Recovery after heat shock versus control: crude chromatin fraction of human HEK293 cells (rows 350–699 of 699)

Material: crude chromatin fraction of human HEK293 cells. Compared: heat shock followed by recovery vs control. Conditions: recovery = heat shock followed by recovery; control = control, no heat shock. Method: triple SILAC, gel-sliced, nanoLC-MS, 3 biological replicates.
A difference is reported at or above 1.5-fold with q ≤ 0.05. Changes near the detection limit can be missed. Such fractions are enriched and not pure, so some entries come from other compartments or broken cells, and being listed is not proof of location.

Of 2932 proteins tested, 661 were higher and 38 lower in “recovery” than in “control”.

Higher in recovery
DNA-directed RNA polymerase III subunit RPC9 (CRCP): 2.5-fold, 2/2 agree; Origin recognition complex subunit 6 (ORC6): 2.5-fold, 2/2 agree; Bifunctional purine biosynthesis protein ATIC (ATIC): 2.5-fold, 3/3 agree; Protein FRG1 (FRG1): 2.5-fold, 3/3 agree; Schlafen family member 11 (SLFN11): 2.5-fold, 3/3 agree; COMM domain-containing protein 2 (COMMD2): 2.5-fold, 2/2 agree; Histone-lysine N-methyltransferase, H3 lysine-36 specific (NSD1): 2.5-fold, 3/3 agree; RNA polymerase II-associated factor 1 homolog (PAF1): 2.5-fold, 3/3 agree; Pseudouridylate synthase 7 homolog (PUS7): 2.5-fold, 3/3 agree; 26S proteasome non-ATPase regulatory subunit 1 (PSMD1): 2.5-fold, 3/3 agree; General transcription factor 3C polypeptide 1 (GTF3C1): 2.5-fold, 3/3 agree; DEP domain-containing protein 1B (DEPDC1B): 2.5-fold, 2/2 agree; ATP-dependent DNA helicase DDX11 (DDX11): 2.5-fold, 3/3 agree; MYG1 exonuclease (MYG1): 2.5-fold, 3/3 agree; E3 ubiquitin-protein ligase CHIP (STUB1): 2.5-fold, 3/3 agree.
Bromodomain adjacent to zinc finger domain protein 1A (BAZ1A): 2.5-fold, 3/3 agree; DNA ligase 3 (LIG3): 2.5-fold, 3/3 agree; E3 ubiquitin-protein ligase HUWE1 (HUWE1): 2.5-fold, 2/2 agree; DNA topoisomerase 2-alpha (TOP2A): 2.5-fold, 3/3 agree; General transcription and DNA repair factor IIH helicase/translocase subunit XPB (ERCC3): 2.5-fold, 3/3 agree; Heterogeneous nuclear ribonucleoprotein L-like (HNRNPLL): 2.5-fold, 3/3 agree; PHD finger protein 6 (PHF6): 2.5-fold, 3/3 agree; Segment polarity protein dishevelled homolog DVL-2 (DVL2): 2.5-fold, 3/3 agree; Cilia- and flagella-associated protein 298 (CFAP298): 2.4-fold, 2/2 agree; Histone deacetylase 3 (HDAC3): 2.4-fold, 3/3 agree; Centromere protein H (CENPH): 2.4-fold, 3/3 agree; Ribonucleoprotein PTB-binding 1 (RAVER1): 2.4-fold, 3/3 agree; Exportin-2 (CSE1L): 2.4-fold, 3/3 agree; p53 and DNA damage-regulated protein 1 (PDRG1): 2.4-fold, 2/2 agree; Spindle and kinetochore-associated protein 2 (SKA2): 2.4-fold, 3/3 agree.
Adenylosuccinate synthetase isozyme 2 (ADSS2): 2.4-fold, 3/3 agree; Origin recognition complex subunit 3 (ORC3): 2.4-fold, 3/3 agree; DET1- and DDB1-associated protein 1 (DDA1): 2.4-fold, 2/2 agree; Protein UXT (UXT): 2.4-fold, 2/2 agree; DNA-directed RNA polymerase III subunit RPC4 (POLR3D): 2.4-fold, 2/2 agree; Cell cycle and apoptosis regulator protein 2 (CCAR2): 2.4-fold, 3/3 agree; DNA topoisomerase 2-binding protein 1 (TOPBP1): 2.4-fold, 3/3 agree; Golgi-associated PDZ and coiled-coil motif-containing protein (GOPC): 2.4-fold, 2/2 agree; Protein unc-119 homolog B (UNC119B): 2.4-fold, 2/2 agree; BAG family molecular chaperone regulator 5 (BAG5): 2.4-fold, 3/3 agree; Heat shock 70 kDa protein 1A/1B (HSPA1A): 2.4-fold, 3/3 agree; Guanine nucleotide-binding protein-like 3-like protein (GNL3L): 2.4-fold, 3/3 agree; Homeobox protein SIX1 (SIX1): 2.4-fold, 3/3 agree; Ribonuclease P protein subunit p40 (RPP40): 2.4-fold, 3/3 agree; Integrator complex subunit 14 (INTS14): 2.4-fold, 3/3 agree.
Poly [ADP-ribose] polymerase 1 (PARP1): 2.4-fold, 3/3 agree; Heat shock 70 kDa protein 6 (HSPA6): 2.4-fold, 3/3 agree; RNA-binding protein 42 (RBM42): 2.4-fold, 3/3 agree; Protein HGH1 homolog (HGH1): 2.4-fold, 3/3 agree; Ubiquitin-like protein 4A (UBL4A): 2.3-fold, 3/3 agree; Integrator complex subunit 4 (INTS4): 2.3-fold, 2/2 agree; Annexin A11 (ANXA11): 2.3-fold, 3/3 agree; DNA polymerase beta (POLB): 2.3-fold, 3/3 agree; Translation initiation factor eIF2B subunit beta (EIF2B2): 2.3-fold, 3/3 agree; Pre-mRNA-processing factor 6 (PRPF6): 2.3-fold, 3/3 agree; DNA primase large subunit (PRIM2): 2.3-fold, 3/3 agree; General transcription and DNA repair factor IIH helicase subunit XPD (ERCC2): 2.3-fold, 3/3 agree; Bromodomain-containing protein 4 (BRD4): 2.3-fold, 3/3 agree; Peptidyl-prolyl cis-trans isomerase NIMA-interacting 1 (PIN1): 2.3-fold, 2/2 agree; N-alpha-acetyltransferase 10 (NAA10): 2.3-fold, 3/3 agree.
Cell division control protein 45 homolog (CDC45): 2.3-fold, 3/3 agree; U3 small nucleolar RNA-associated protein 25 homolog (UTP25): 2.3-fold, 3/3 agree; General transcription factor 3C polypeptide 4 (GTF3C4): 2.3-fold, 3/3 agree; WD repeat-containing protein 76 (WDR76): 2.3-fold, 3/3 agree; Integrin-linked kinase-associated serine/threonine phosphatase 2C (ILKAP): 2.3-fold, 3/3 agree; Protein SDA1 homolog (SDAD1): 2.3-fold, 3/3 agree; Histone-lysine N-methyltransferase NSD2 (NSD2): 2.3-fold, 3/3 agree; Coilin (COIL): 2.3-fold, 3/3 agree; Aurora kinase A (AURKA): 2.3-fold, 3/3 agree; ATP-dependent DNA helicase Q5 (RECQL5): 2.3-fold, 3/3 agree; RNA polymerase-associated protein CTR9 homolog (CTR9): 2.3-fold, 3/3 agree; RNA exonuclease 4 (REXO4): 2.3-fold, 3/3 agree; DNA replication factor Cdt1 (CDT1): 2.3-fold, 2/2 agree; E3 ubiquitin-protein ligase RAD18 (RAD18): 2.3-fold, 3/3 agree; Kinesin-like protein KIF22 (KIF22): 2.3-fold, 3/3 agree.
E3 ubiquitin-protein ligase UHRF2 (UHRF2): 2.3-fold, 2/2 agree; TAF6-like RNA polymerase II p300/CBP-associated factor-associated factor 65 kDa subunit 6L (TAF6L): 2.3-fold, 2/2 agree; TRAF-type zinc finger domain-containing protein 1 (TRAFD1): 2.3-fold, 3/3 agree; Glutamine and serine-rich protein 1 (QSER1): 2.2-fold, 3/3 agree; Golgi phosphoprotein 3-like (GOLPH3L): 2.2-fold, 3/3 agree; Growth factor receptor-bound protein 10 (GRB10): 2.2-fold, 2/2 agree; Homeobox protein Hox-C9 (HOXC9): 2.2-fold, 3/3 agree; Myb-related protein B (MYBL2): 2.2-fold, 2/2 agree; Protein ENL (MLLT1): 2.2-fold, 2/2 agree; Interleukin-1 receptor-associated kinase 1 (IRAK1): 2.2-fold, 2/2 agree; Wings apart-like protein homolog (WAPL): 2.2-fold, 3/3 agree; THO complex subunit 3 (THOC3): 2.2-fold, 3/3 agree; Serine/threonine-protein phosphatase 2A 56 kDa regulatory subunit delta isoform (PPP2R5D): 2.2-fold, 3/3 agree; D-3-phosphoglycerate dehydrogenase (PHGDH): 2.2-fold, 3/3 agree; DNA replication licensing factor MCM7 (MCM7): 2.2-fold, 3/3 agree.
Forkhead box protein K1 (FOXK1): 2.2-fold, 2/2 agree; Death domain-associated protein 6 (DAXX): 2.2-fold, 3/3 agree; X-ray repair cross-complementing protein 6 (XRCC6): 2.2-fold, 3/3 agree; DNA mismatch repair protein Msh2 (MSH2): 2.2-fold, 3/3 agree; RNA-binding protein 15 (RBM15): 2.2-fold, 3/3 agree; Tuftelin-interacting protein 11 (TFIP11): 2.2-fold, 3/3 agree; Cyclin-dependent kinase 7 (CDK7): 2.2-fold, 2/2 agree; U4/U6 small nuclear ribonucleoprotein Prp31 (PRPF31): 2.2-fold, 3/3 agree; DNA polymerase epsilon catalytic subunit A (POLE): 2.2-fold, 3/3 agree; MORF4 family-associated protein 1 (MRFAP1): 2.1-fold, 2/2 agree; Acidic leucine-rich nuclear phosphoprotein 32 family member B (ANP32B): 2.1-fold, 3/3 agree; Protein pelota homolog (PELO): 2.1-fold, 3/3 agree; Translation initiation factor eIF2 assembly protein (CDC123): 2.1-fold, 3/3 agree; Cytosolic iron-sulfur assembly component 2B (CIAO2B): 2.1-fold, 2/2 agree; Histone-lysine N-methyltransferase 2B (KMT2B): 2.1-fold, 2/2 agree.
MMS19 nucleotide excision repair protein homolog (MMS19): 2.1-fold, 3/3 agree; G patch domain-containing protein 4 (GPATCH4): 2.1-fold, 3/3 agree; Maspardin (SPG21): 2.1-fold, 2/2 agree; Peptidyl-prolyl cis-trans isomerase FKBP5 (FKBP5): 2.1-fold, 3/3 agree; General transcription factor 3C polypeptide 2 (GTF3C2): 2.1-fold, 3/3 agree; Kinesin-like protein KIFC1 (KIFC1): 2.1-fold, 3/3 agree; Bifunctional polynucleotide phosphatase/kinase (PNKP): 2.1-fold, 3/3 agree; Trafficking protein particle complex subunit 3 (TRAPPC3): 2.1-fold, 3/3 agree; Adenosylhomocysteinase (AHCY): 2.1-fold, 3/3 agree; Elongin-C (ELOC): 2.1-fold, 3/3 agree; Origin recognition complex subunit 2 (ORC2): 2.1-fold, 3/3 agree; Leucine-rich repeat-containing protein 40 (LRRC40): 2.1-fold, 3/3 agree; Integrator complex subunit 1 (INTS1): 2.1-fold, 3/3 agree; DDB1- and CUL4-associated factor 8 (DCAF8/PEX19): 2.1-fold, 2/2 agree; Cap-specific mRNA (nucleoside-2'-O-)-methyltransferase 1 (CMTR1): 2.1-fold, 3/3 agree.
mRNA-capping enzyme (RNGTT): 2.1-fold, 3/3 agree; Pre-mRNA-splicing factor ATP-dependent RNA helicase PRP16 (DHX38): 2.1-fold, 3/3 agree; SIN3-HDAC complex-associated factor (SINHCAF): 2.1-fold, 3/3 agree; General transcription factor IIH subunit 4 (GTF2H4): 2.1-fold, 3/3 agree; Carboxypeptidase D (CPD): 2.1-fold, 3/3 agree; Alpha-globin transcription factor CP2 (TFCP2): 2.1-fold, 3/3 agree; Negative elongation factor B (NELFB): 2.1-fold, 3/3 agree; DNA polymerase alpha subunit B (POLA2): 2.1-fold, 3/3 agree; Protein AAR2 homolog (AAR2): 2-fold, 2/2 agree; Probable ATP-dependent RNA helicase DDX47 (DDX47): 2-fold, 3/3 agree; Ubiquitin carboxyl-terminal hydrolase 34 (USP34): 2-fold, 2/2 agree; DDB1- and CUL4-associated factor 1 (DCAF1): 2-fold, 3/3 agree; Replication factor C subunit 3 (RFC3): 2-fold, 3/3 agree; Testis-specific Y-encoded-like protein 1 (TSPYL1): 2-fold, 3/3 agree; SAGA-associated factor 29 (SGF29): 2-fold, 2/2 agree.
BCL-6 corepressor (BCOR): 2-fold, 3/3 agree; Serine/threonine-protein kinase Nek6 (NEK6/NEK7): 2-fold, 2/2 agree; COUP transcription factor 2 (NR2F2/NR2F1): 2-fold, 3/3 agree; X-ray repair cross-complementing protein 5 (XRCC5): 2-fold, 3/3 agree; Nuclear receptor corepressor 1 (NCOR1): 2-fold, 2/2 agree; Chromodomain-helicase-DNA-binding protein 1 (CHD1): 2-fold, 3/3 agree; Sister chromatid cohesion protein PDS5 homolog A (PDS5A): 2-fold, 3/3 agree; Trafficking protein particle complex subunit 4 (TRAPPC4): 2-fold, 2/2 agree; N-terminal Xaa-Pro-Lys N-methyltransferase 1 (NTMT1): 2-fold, 3/3 agree; DNA topoisomerase 2-beta (TOP2B): 2-fold, 3/3 agree; DNA-directed RNA polymerase III subunit RPC6 (POLR3F): 2-fold, 2/2 agree; THO complex subunit 2 (THOC2): 2-fold, 3/3 agree; Threonine--tRNA ligase 1, cytoplasmic (TARS1): 2-fold, 3/3 agree; tRNA (uracil-5-)-methyltransferase homolog A (TRMT2A): 2-fold, 3/3 agree; tRNA (guanine(27)-N(2))-dimethyltransferase (TRMT1L): 2-fold, 3/3 agree.
BAG family molecular chaperone regulator 2 (BAG2): 2-fold, 3/3 agree; Mediator of RNA polymerase II transcription subunit 12 (MED12): 2-fold, 3/3 agree; Anaphase-promoting complex subunit 7 (ANAPC7): 1.9-fold, 3/3 agree; Sin3 histone deacetylase corepressor complex component SDS3 (SUDS3): 1.9-fold, 3/3 agree; Homeobox protein Hox-A10 (HOXA10): 1.9-fold, 2/2 agree; E3 ubiquitin-protein ligase BRE1B (RNF40): 1.9-fold, 3/3 agree; Peptidyl-prolyl cis-trans isomerase H (PPIH): 1.9-fold, 3/3 agree; Conserved oligomeric Golgi complex subunit 8 (COG8): 1.9-fold, 2/2 agree; DNA topoisomerase 3-alpha (TOP3A): 1.9-fold, 3/3 agree; Lupus La protein (SSB): 1.9-fold, 3/3 agree; Serine/threonine-protein kinase RIO2 (RIOK2): 1.9-fold, 2/2 agree; Selenocysteine-specific elongation factor (EEFSEC): 1.9-fold, 2/2 agree; Bystin (BYSL): 1.9-fold, 3/3 agree; THO complex subunit 7 (THOC7): 1.9-fold, 2/2 agree; 7SK snRNA methylphosphate capping enzyme (MEPCE): 1.9-fold, 3/3 agree.
Actin-related protein 5 (ACTR5): 1.9-fold, 3/3 agree; AP-2 complex subunit sigma (AP2S1): 1.9-fold, 3/3 agree; Heterogeneous nuclear ribonucleoprotein A0 (HNRNPA0): 1.9-fold, 3/3 agree; Exosome complex component 10 (EXOSC10): 1.9-fold, 3/3 agree; Ribonuclease 3 (DROSHA): 1.9-fold, 3/3 agree; Trifunctional purine biosynthetic protein adenosine-3 (GART): 1.9-fold, 3/3 agree; Serine/threonine-protein kinase 26 (STK26/STK25): 1.9-fold, 2/2 agree; Kinesin-like protein KIF20B (KIF20B): 1.9-fold, 3/3 agree; Zinc finger protein 850 (ZNF850): 1.9-fold, 3/3 agree; Protein DEK (DEK): 1.9-fold, 3/3 agree; Probable ATP-dependent RNA helicase DHX40 (DHX40): 1.9-fold, 3/3 agree; Integrator complex subunit 2 (INTS2): 1.9-fold, 2/2 agree; Genetic suppressor element 1 (GSE1): 1.9-fold, 3/3 agree; Exportin-5 (XPO5): 1.9-fold, 3/3 agree; DNA repair protein complementing XP-C cells (XPC): 1.8-fold, 2/2 agree.
SAP30-binding protein (SAP30BP): 1.8-fold, 3/3 agree; DNA-directed RNA polymerases I and III subunit RPAC1 (POLR1C): 1.8-fold, 3/3 agree; CXXC-type zinc finger protein 1 (CXXC1): 1.8-fold, 2/2 agree; Translation initiation factor eIF2B subunit gamma (EIF2B3): 1.8-fold, 3/3 agree; DNA-directed RNA polymerase III subunit RPC3 (POLR3C): 1.8-fold, 2/2 agree; Ribonucleases P/MRP protein subunit POP1 (POP1): 1.8-fold, 3/3 agree; Transcriptional regulator ATRX (ATRX): 1.8-fold, 3/3 agree; Large proline-rich protein BAG6 (BAG6): 1.8-fold, 3/3 agree; Probable ATP-dependent RNA helicase DHX37 (DHX37): 1.8-fold, 3/3 agree; DNA/RNA-binding protein KIN17 (KIN): 1.8-fold, 3/3 agree; ATP-dependent DNA helicase DDX31 (DDX31): 1.8-fold, 3/3 agree; Zinc finger C3HC-type protein 1 (ZC3HC1): 1.8-fold, 3/3 agree; U7 snRNA-associated Sm-like protein LSm10 (LSM10): 1.8-fold, 3/3 agree; Programmed cell death protein 5 (PDCD5): 1.8-fold, 3/3 agree; N(6)-adenosine-methyltransferase catalytic subunit METTL3 (METTL3): 1.8-fold, 2/2 agree.
Peflin (PEF1): 1.8-fold, 2/2 agree; Nucleolar protein 9 (NOP9): 1.8-fold, 3/3 agree; ESF1 homolog (ESF1): 1.8-fold, 3/3 agree; Translin (TSN): 1.8-fold, 3/3 agree; Condensin-2 complex subunit D3 (NCAPD3): 1.8-fold, 3/3 agree; Uridine 5'-monophosphate synthase (UMPS): 1.8-fold, 2/2 agree; Putative protein FAM10A4 (ST13P4/ST13/ST13P5): 1.8-fold, 2/2 agree; DNA polymerase alpha catalytic subunit (POLA1): 1.8-fold, 3/3 agree; ATPase WRNIP1 (WRNIP1): 1.8-fold, 3/3 agree; Ran-binding protein 6 (RANBP6): 1.8-fold, 3/3 agree; Methyl-CpG-binding domain protein 3 (MBD3): 1.8-fold, 3/3 agree; F-box-like/WD repeat-containing protein TBL1XR1 (TBL1XR1): 1.8-fold, 3/3 agree; Protein cholesin (CHLSN): 1.8-fold, 3/3 agree; Importin-7 (IPO7): 1.8-fold, 3/3 agree; ATP-dependent RNA helicase DDX24 (DDX24): 1.8-fold, 3/3 agree.
Nuclear nucleic acid-binding protein C1D (C1D): 1.8-fold, 3/3 agree; Queuosine 5'-phosphate N-glycosylase/hydrolase (QNG1): 1.8-fold, 2/2 agree; Prefoldin subunit 3 (VBP1): 1.8-fold, 2/2 agree; Inosine-5'-monophosphate dehydrogenase 2 (IMPDH2): 1.8-fold, 3/3 agree; Replication factor C subunit 5 (RFC5): 1.8-fold, 3/3 agree; S-adenosylmethionine synthase isoform type-2 (MAT2A): 1.8-fold, 2/2 agree; E3 ubiquitin-protein ligase BRE1A (RNF20): 1.8-fold, 3/3 agree; Kinesin-like protein KIF23 (KIF23): 1.8-fold, 3/3 agree; Programmed cell death protein 4 (PDCD4): 1.8-fold, 2/2 agree; Glutamate-rich WD repeat-containing protein 1 (GRWD1): 1.8-fold, 3/3 agree; Mediator of RNA polymerase II transcription subunit 14 (MED14): 1.8-fold, 3/3 agree; TATA-box-binding protein (TBP/TBPL2): 1.8-fold, 3/3 agree; AP-1 complex subunit sigma-1A (AP1S1): 1.8-fold, 2/2 agree; Elongin-B (ELOB): 1.8-fold, 3/3 agree; RRP12-like protein (RRP12): 1.8-fold, 3/3 agree.
N-alpha-acetyltransferase 20 (NAA20): 1.8-fold, 2/2 agree; Golgi to ER traffic protein 4 homolog (GET4): 1.7-fold, 2/2 agree; G-protein-signaling modulator 1 (GPSM1): 1.7-fold, 3/3 agree; KIF-binding protein (KIFBP): 1.7-fold, 3/3 agree; Replication factor C subunit 2 (RFC2): 1.7-fold, 3/3 agree; PHD finger protein 10 (PHF10): 1.7-fold, 2/2 agree; U11/U12 small nuclear ribonucleoprotein 48 kDa protein (SNRNP48): 1.7-fold, 2/2 agree; DNA primase small subunit (PRIM1): 1.7-fold, 3/3 agree; Methylosome protein WDR77 (WDR77): 1.7-fold, 3/3 agree; Gamma-tubulin complex component 4 (TUBGCP4): 1.7-fold, 2/2 agree; DNA replication licensing factor MCM3 (MCM3): 1.7-fold, 3/3 agree; Cofilin-1 (CFL1): 1.7-fold, 3/3 agree; Origin recognition complex subunit 5 (ORC5): 1.7-fold, 3/3 agree; Protein HIRA (HIRA): 1.7-fold, 3/3 agree; UV excision repair protein RAD23 homolog B (RAD23B): 1.7-fold, 3/3 agree.
U4/U6 small nuclear ribonucleoprotein Prp3 (PRPF3): 1.7-fold, 3/3 agree; Protein ecdysoneless homolog (ECD): 1.7-fold, 3/3 agree; Splicing factor U2AF 35 kDa subunit (U2AF1): 1.7-fold, 3/3 agree; Ribosomal oxygenase 1 (RIOX1): 1.7-fold, 3/3 agree; Small ubiquitin-related modifier 1 (SUMO1): 1.7-fold, 3/3 agree; Paired amphipathic helix protein Sin3a (SIN3A): 1.7-fold, 3/3 agree; DnaJ homolog subfamily A member 1 (DNAJA1): 1.7-fold, 3/3 agree; Serine/threonine-protein phosphatase 4 regulatory subunit 3A (PPP4R3A): 1.7-fold, 2/2 agree; Protein CMSS1 (CMSS1): 1.7-fold, 3/3 agree; Nucleolar protein 8 (NOL8): 1.7-fold, 3/3 agree; DNA polymerase epsilon subunit 2 (POLE2): 1.7-fold, 3/3 agree; E3 ubiquitin-protein ligase Itchy homolog (ITCH/WWP1): 1.7-fold, 2/2 agree; Spliceosome associated factor 3, U4/U6 recycling protein (SART3): 1.7-fold, 3/3 agree; Mediator of RNA polymerase II transcription subunit 1 (MED1): 1.7-fold, 3/3 agree; Rac GTPase-activating protein 1 (RACGAP1): 1.7-fold, 3/3 agree.
Protein RRP5 homolog (PDCD11): 1.7-fold, 3/3 agree; E3 ubiquitin-protein ligase RBBP6 (RBBP6): 1.7-fold, 3/3 agree; eEF1A lysine and N-terminal methyltransferase (METTL13): 1.7-fold, 2/2 agree; Protein regulator of cytokinesis 1 (PRC1): 1.7-fold, 3/3 agree; BCL-6 corepressor-like protein 1 (BCORL1): 1.7-fold, 2/2 agree; E3 ubiquitin-protein ligase RING1 (RING1): 1.7-fold, 3/3 agree; Pre-mRNA-splicing factor SLU7 (SLU7): 1.7-fold, 3/3 agree; Intraflagellar transport protein 20 homolog (IFT20): 1.7-fold, 2/2 agree; Probable RNA-binding protein 19 (RBM19): 1.7-fold, 3/3 agree; Transcription initiation factor TFIID subunit 5 (TAF5): 1.7-fold, 2/2 agree; E3 ubiquitin-protein ligase TRIM33 (TRIM33): 1.7-fold, 3/3 agree; Transcription initiation factor TFIID subunit 2 (TAF2): 1.7-fold, 2/2 agree; Serine/threonine-protein kinase N2 (PKN2): 1.7-fold, 3/3 agree; Peptidyl-prolyl cis-trans isomerase-like 4 (PPIL4): 1.6-fold, 3/3 agree; MAU2 chromatid cohesion factor homolog (MAU2): 1.6-fold, 3/3 agree.
Eukaryotic translation initiation factor 4 gamma 3 (EIF4G3): 1.6-fold, 3/3 agree; UDP-N-acetylglucosamine--peptide N-acetylglucosaminyltransferase 110 kDa subunit (OGT): 1.6-fold, 3/3 agree; Lysine-specific demethylase 5A (KDM5A): 1.6-fold, 3/3 agree; ATP-dependent RNA helicase DDX51 (DDX51): 1.6-fold, 3/3 agree; KRR1 small subunit processome component homolog (KRR1): 1.6-fold, 3/3 agree; ATP-citrate synthase (ACLY): 1.6-fold, 3/3 agree; Eukaryotic translation initiation factor 3 subunit I (EIF3I): 1.6-fold, 3/3 agree; Polynucleotide 5'-hydroxyl-kinase NOL9 (NOL9): 1.6-fold, 3/3 agree; Polyhomeotic-like protein 2 (PHC2): 1.6-fold, 3/3 agree; Probable ATP-dependent RNA helicase DDX41 (DDX41): 1.6-fold, 3/3 agree; Transcription elongation factor SPT5 (SUPT5H): 1.6-fold, 3/3 agree; E3 ubiquitin-protein ligase TRIP12 (TRIP12): 1.6-fold, 3/3 agree; Unhealthy ribosome biogenesis protein 2 homolog (URB2): 1.6-fold, 3/3 agree; Nucleolar pre-ribosomal-associated protein 1 (URB1): 1.6-fold, 3/3 agree; U4/U6.U5 tri-snRNP-associated protein 1 (SART1): 1.6-fold, 3/3 agree.
Structural maintenance of chromosomes flexible hinge domain-containing protein 1 (SMCHD1): 1.6-fold, 3/3 agree; AP-3 complex subunit mu-1 (AP3M1): 1.6-fold, 3/3 agree; Cell division cycle-associated 7-like protein (CDCA7L): 1.6-fold, 3/3 agree; Condensin-2 complex subunit G2 (NCAPG2): 1.6-fold, 3/3 agree; Sorting nexin-27 (SNX27): 1.6-fold, 2/2 agree; Lysine-specific histone demethylase 1A (KDM1A): 1.6-fold, 3/3 agree; Transcriptional regulator Kaiso (ZBTB33): 1.6-fold, 3/3 agree; S1 RNA-binding domain-containing protein 1 (SRBD1): 1.6-fold, 3/3 agree; Protein polybromo-1 (PBRM1): 1.6-fold, 3/3 agree; Condensin-2 complex subunit H2 (NCAPH2): 1.6-fold, 2/2 agree; Cellular tumor antigen p53 (TP53): 1.6-fold, 3/3 agree; E3 ubiquitin/ISG15 ligase TRIM25 (TRIM25): 1.6-fold, 3/3 agree; DNA-directed RNA polymerase I subunit RPA49 (POLR1E): 1.6-fold, 2/2 agree; Histone-binding protein RBBP7 (RBBP7): 1.6-fold, 3/3 agree; Eukaryotic translation initiation factor 4 gamma 2 (EIF4G2): 1.6-fold, 3/3 agree.
Ribosomal RNA processing protein 1 homolog A (RRP1): 1.6-fold, 3/3 agree; Host cell factor 1 (HCFC1): 1.6-fold, 3/3 agree; Eukaryotic translation initiation factor 5A-1 (EIF5A/EIF5AL1/EIF5A2): 1.6-fold, 3/3 agree; Eukaryotic translation initiation factor 3 subunit E (EIF3E): 1.6-fold, 3/3 agree; RNA-binding protein 28 (RBM28): 1.6-fold, 3/3 agree; NF-kappa-B-repressing factor (NKRF): 1.6-fold, 3/3 agree; Cyclin-dependent kinase 11B (CDK11B): 1.6-fold, 3/3 agree; RNA-binding protein NOB1 (NOB1): 1.6-fold, 3/3 agree; Zinc finger MYM-type protein 2 (ZMYM2): 1.6-fold, 3/3 agree; DNA polymerase epsilon subunit 3 (POLE3): 1.6-fold, 2/2 agree; Nuclear transcription factor Y subunit gamma (NFYC): 1.6-fold, 2/2 agree; Histone-lysine N-methyltransferase ASH1L (ASH1L): 1.6-fold, 2/2 agree; 5'-3' exoribonuclease 2 (XRN2): 1.6-fold, 3/3 agree; Eukaryotic translation initiation factor 3 subunit D (EIF3D): 1.6-fold, 3/3 agree; Sentrin-specific protease 3 (SENP3): 1.6-fold, 3/3 agree.
G-patch domain and KOW motifs-containing protein (GPKOW): 1.6-fold, 2/2 agree; SR-related and CTD-associated factor 8 (SCAF8): 1.6-fold, 3/3 agree; Centromere protein U (CENPU): 1.6-fold, 3/3 agree; REST corepressor 1 (RCOR1/RCOR3): 1.5-fold, 3/3 agree; THO complex subunit 6 (THOC6): 1.5-fold, 3/3 agree; TRPM8 channel-associated factor 1 (TCAF1): 1.5-fold, 3/3 agree; Replication factor C subunit 1 (RFC1): 1.5-fold, 3/3 agree; Probable ATP-dependent RNA helicase DDX46 (DDX46): 1.5-fold, 3/3 agree; DNA methyltransferase 1-associated protein 1 (DMAP1): 1.5-fold, 3/3 agree; Splicing regulatory glutamine/lysine-rich protein 1 (SREK1): 1.5-fold, 3/3 agree; Ribosomal biogenesis protein LAS1L (LAS1L): 1.5-fold, 3/3 agree; Zinc finger protein 644 (ZNF644): 1.5-fold, 3/3 agree; Cyclin-dependent kinase 9 (CDK9): 1.5-fold, 3/3 agree; E3 SUMO-protein ligase PIAS1 (PIAS1): 1.5-fold, 3/3 agree; Chromobox protein homolog 2 (CBX2): 1.5-fold, 3/3 agree.
RNA-binding protein 5 (RBM5): 1.5-fold, 2/2 agree; Obscurin-like protein 1 (OBSL1): 1.5-fold, 3/3 agree; Enhancer of mRNA-decapping protein 3 (EDC3): 1.5-fold, 3/3 agree; Dimethyladenosine transferase (DIMT1): 1.5-fold, 3/3 agree; Superkiller complex protein 8 (SKIC8): 1.5-fold, 3/3 agree; DnaJ homolog subfamily A member 2 (DNAJA2): 1.5-fold, 3/3 agree; Proteasome activator complex subunit 3 (PSME3): 1.5-fold, 2/2 agree; WD repeat and HMG-box DNA-binding protein 1 (WDHD1): 1.5-fold, 3/3 agree; Transcription elongation regulator 1 (TCERG1): 1.5-fold, 3/3 agree; KH domain-containing RNA-binding protein QKI (QKI): 1.5-fold, 3/3 agree; Ribosome maturation protein SBDS (SBDS): 1.5-fold, 3/3 agree; Nuclear inhibitor of protein phosphatase 1 (PPP1R8): 1.5-fold, 2/2 agree; WD repeat-containing protein 18 (WDR18): 1.5-fold, 3/3 agree; Rho guanine nucleotide exchange factor 2 (ARHGEF2): 1.5-fold, 3/3 agree; Histone acetyltransferase KAT7 (KAT7): 1.5-fold, 3/3 agree.
Sequestosome-1 (SQSTM1): 1.5-fold, 3/3 agree; Kinetochore protein Nuf2 (NUF2): 1.5-fold, 3/3 agree; Ubiquitin carboxyl-terminal hydrolase 7 (USP7): 1.5-fold, 3/3 agree; DNA repair nuclease/redox regulator APEX1 (APEX1): 1.5-fold, 3/3 agree; Retinol dehydrogenase 11 (RDH11): 1.5-fold, 3/3 agree.